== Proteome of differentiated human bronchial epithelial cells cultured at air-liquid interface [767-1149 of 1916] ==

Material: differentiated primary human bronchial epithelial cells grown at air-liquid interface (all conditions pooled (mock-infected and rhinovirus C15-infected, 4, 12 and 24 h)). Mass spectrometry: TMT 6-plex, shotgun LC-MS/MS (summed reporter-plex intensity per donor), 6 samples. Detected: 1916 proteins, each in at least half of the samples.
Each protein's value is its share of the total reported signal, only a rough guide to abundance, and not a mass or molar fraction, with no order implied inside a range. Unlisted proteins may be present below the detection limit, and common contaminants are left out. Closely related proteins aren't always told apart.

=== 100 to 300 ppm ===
- ABCD3
- ABHD11
- ACTR1A
- AKR1B1
- AKR1C2
- ALDH6A1
- ALYREF
- ANXA3
- ANXA8L1/ANXA8
- AP1G1
- APEH
- APMAP
- ARF4
- ARHGDIA
- ARPC5L
- ATP1B3
- BANF1
- BDH2
- BOLA2
- C1QBP
- CAPRIN1
- CAPZA1
- CAPZA2
- CCAR1
- CDS1
- CFAP20
- CFAP52
- CIMIP2B
- CKAP4
- CMAS
- CNN2
- CPNE1
- CTSA
- CTTN
- CUTA
- CYFIP1
- DCPS
- DHX15
- DKC1
- DNAH9
- DNAI1
- DNAJA2
- DNAJB13
- DPM1
- DPP7
- DYNC1I2
- DYNLT1
- EFHC2
- EIF2S1
- EIF3C/EIF3CL
- EIF3G
- ELAVL1
- ESYT1
- FLII
- FLNA
- FUS
- GALM
- GART
- GATD3
- GBP6
- GCHFR
- GDA
- GDI1
- GET3
- GNA11
- GPD1L
- GPX4
- GRHPR
- GSPT1
- HIBCH
- IARS1
- ISOC2
- KARS1
- KCTD12
- LARS1
- LIMA1
- LSM7
- LXN
- MAOB
- MAT2A
- MCCC2
- MCTS1
- MDM1
- MLF1
- MOGS
- MPST
- MSN
- MT-ATP6
- MTHFD1
- MUC16
- MUC5AC
- MYH10
- MYO6
- NAGA
- NAMPT
- NARS1
- NDUFA9
- NDUFV1
- NEDD8
- NNT
- NOP56
- NUCKS1
- NUDT21
- NUDT5
- ODAD4
- ODF2
- PAFAH1B1
- PAK2
- PARP1
- PCMT1
- PCYOX1
- PDHA1
- PGM2
- PKP3
- PLS3
- PPP2CA
- PREP
- PRPF8
- PSMC1
- PSMC4
- PSMD1
- PSMD12
- PSMD6
- PTGR2
- PYGL
- RAB10
- RAB2A/RAB2B
- RABL2B/RABL2A
- RAC1/RAC3
- RBKS
- RBM14
- RCC2
- REEP5
- RPL36
- RPS21
- SAP18
- SDHA
- SEC13
- SEC23B
- SEC31A
- SF3B3
- SH3BGRL3
- SLC25A11
- SLC25A4
- SNRNP70
- SNRPD3
- SNX3
- SRRT
- STING1
- SUGT1
- SYNE1
- TARS1
- TECR
- THYN1
- TM9SF2
- TMOD3
- TNPO1
- TRAP1
- TRIM25
- TSGA10
- UBA6
- UCHL3
- UPF1
- UQCRB
- USP14
- VAPB
- VILL
- YWHAB

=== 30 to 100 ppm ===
- AGL
- AHCYL1/AHCYL2
- AK3
- ALDH4A1
- ANK3
- AP2B1
- AP2M1
- APPL2
- ARPC1A
- ASPH
- ATP5F1E/ATP5F1EP2
- ATP5PB
- ATP6V1E1
- BAIAP2
- BCAT2
- BCL2L2/PABPN1
- BCLAF1
- CFAP276
- CFAP53
- CHMP5
- CHORDC1
- CLINT1
- CNBP
- COPE
- COPG1
- COPS2
- COPS8
- COX7C
- CPT2
- CSE1L
- CSNK1A1
- CSNK2A1/CSNK2A3
- CTBP1
- CTBS
- CYC1
- DBNL
- DCTN1
- DCXR
- DDI2
- DDRGK1
- DHRS9
- DNAJB6
- DNAL1
- DNALI1
- DNM2
- EFHD2
- EHD4
- EIF3D
- EIF4E
- ENOSF1
- EPB41L1
- EPHX2
- EPS8L2
- ERP44
- FAM162A
- FARP1
- FARSA
- FBP1
- FDPS
- FIS1
- FKBP2
- FKBP3
- GARS1
- GCLM
- GK/GK3
- GMPPB
- GNG5
- GSTT1
- H2AC6
- H2BC13
- H3C1/H3-4
- HDLBP
- HIBADH
- HMGB2
- HNMT
- HNRNPH2
- HNRNPH3
- HSPA2
- IAH1
- IDH3A
- IFT140
- IFT172
- IMPA1
- IMPDH2
- IPO4
- IPO7
- IQGAP2
- ITGA2
- ITGB1
- JPT2
- LAMP1
- LGALS1
- LIN7C
- LPP
- LRBA
- LRRC47
- LYN
- MAPK1
- MAPRE1
- MARCKS
- MAT2B
- ME2
- MMAB
- MRTFB
- MSI2/MSI1
- MYO1B
- MYO1D
- MYO1E
- NACA
- NAPRT
- NASP
- NCKAP1
- NDUFA13
- NDUFA8
- NDUFS3
- NDUFV2
- NIPSNAP3A
- NME5
- NME7
- NME9
- NSF
- NSFL1C
- ODAD2
- ODAD3
- OLA1
- OSBP
- OSCP1
- OXCT1
- PACRG
- PAPSS1
- PARP4
- PCBD1
- PCNA
- PDCD6
- PDLIM5
- PFN2
- PICALM
- PLPBP
- PPME1
- PPP1CA
- PPP2R2A
- PRMT5
- PRPS2
- PSIP1
- PSMA5
- PSMB1
- PSMB6
- PSMD14
- PSMD3
- PSMD5
- PSMD7
- PSMD8
- PUF60
- RAB3D
- RAD50
- RBBP4/RBBP7
- RBM39
- RCC1
- RPA1
- RPL36AL
- RPL38
- RPL39P5/RPL39
- RPRD1B
- RPS15/ZFR2
- RPS27L/RPS27
- RPS29
- RPS6KA1
- RTN4
- S100A14
- SAR1A/SAR1B
- SCFD1
- SEPTIN7
- SERPINB13
- SERPINH1
- SF3A3
- SLC25A10
- SLC25A13
- SLC27A2
- SMAP
- SMARCC2/SMARCC1
- SMS
- SND1
- SRSF10/SRSF12
- SRSF11
- STARD10
- STAT3
- STK24
- STMN1
- STOM
- STT3A
- SULT1A2/SULT1A1/SULT1A4/…
- SULT2B1
- SYNE2
- TEKT1
- TEKT2
- TEKT3
- TJP2
- TMA7/TMA7B
- TOP1
- TPM4/TPM2
- TTLL12
- TUBA4A
- TWF2
- U2AF1/U2AF1L4
- UBA2
- UBXN11
- UQCRQ
- USO1
- VWA5A
- WFDC2
- XPNPEP1
- YARS1
- YWHAG
- YWHAH
- ZMYND10